**Tb927.8.4500, Eukaryotic translation initiation factor 4 gamma 5 in Trypanosoma brucei**

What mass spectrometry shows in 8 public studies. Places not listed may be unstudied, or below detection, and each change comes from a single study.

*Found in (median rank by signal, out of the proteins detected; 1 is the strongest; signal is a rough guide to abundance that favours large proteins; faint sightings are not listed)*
* bloodstream form  no. 380 of 3900 (1 study)
* cultured cells  no. 640 of 3700 (4 studies, 160 to 910)

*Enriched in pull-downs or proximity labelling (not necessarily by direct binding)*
* PABP1-TurboID pull-down vs untagged wild-type control [streptavidin pull-downs of biotinylated proteins from Trypanosoma brucei bloodstream-form cells]: quantified only in PABP1 bait (n=3)
* Y14-TurboID pull-down vs parental control [streptavidin pull-downs from soluble fraction of Trypanosoma brucei procyclic cells]: quantified only in Y14 (n=2)
* ALPH1-TurboID (endogenous) vs parental cells without TurboID [streptavidin pull-downs from procyclic Trypanosoma brucei cells]: quantified only in ALPH1 endogenous (n=2)